Cysteine synthase B (cysM) in Pseudomonas aeruginosa

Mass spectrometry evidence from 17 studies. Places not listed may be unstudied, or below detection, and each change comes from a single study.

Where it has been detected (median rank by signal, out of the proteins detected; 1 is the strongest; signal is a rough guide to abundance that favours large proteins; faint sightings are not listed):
pellicle biofilm; #160 of 1800 (1 study)
cultured cells (Pseudomonas aeruginosa with Pseudomonas phage WCHPA-P1); #690 of 3400 (1 study)
cultured cells (Pseudomonas aeruginosa with Pseudomonas phage phiKZ); #660 of 3000 (2 studies, 480 to 840)
cultured cells; #820 of 2800 (14 studies, middle half 630 to 1100)
intracellular in epithelial cells (Pseudomonas aeruginosa with Homo sapiens); #1300 of 4200 (1 study)

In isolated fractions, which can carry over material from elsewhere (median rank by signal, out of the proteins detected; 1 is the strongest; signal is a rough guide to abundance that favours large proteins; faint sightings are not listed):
cultured cells, soluble fraction; #460 of 2200 (1 study)

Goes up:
nutrient-replete growth vs 48 h nitrogen starvation, in Pseudomonas aeruginosa UCBPP-PA14 cells in MOPS minimal medium: 3.3-fold (n=4)

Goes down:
carbenicillin (4 h) vs untreated 4 h control, in Pseudomonas aeruginosa clinical isolate LESB58 grown in cation-adjusted Mueller-Hinton broth: 2.1-fold (n=4)